**farnesyl pyrophosphate synthase isoform X4 (XP_005663367.1), Sus scrofa**

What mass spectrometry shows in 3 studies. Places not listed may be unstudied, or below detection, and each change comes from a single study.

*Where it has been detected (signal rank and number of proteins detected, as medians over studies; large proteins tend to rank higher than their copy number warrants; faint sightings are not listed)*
  skeletal muscle (upper arm) [#450 of 1600 (1 study)]
  skeletal muscle (thigh) [#500 of 1700 (1 study)]
  muscle satellite cells [#660 of 2700 (1 study)]
  biceps femoris muscle [#520 of 910 (1 study)]
  triceps brachii muscle [#540 of 950 (1 study)]
  skeletal muscle [#760 of 1800 (2 studies, 740 to 770)]
  heart [#750 of 1700 (1 study)]

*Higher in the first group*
  differentiated vs proliferating, DMD — satellite cells isolated from skeletal muscle of 3-day-old pigs and expanded in culture — 3x (n=4)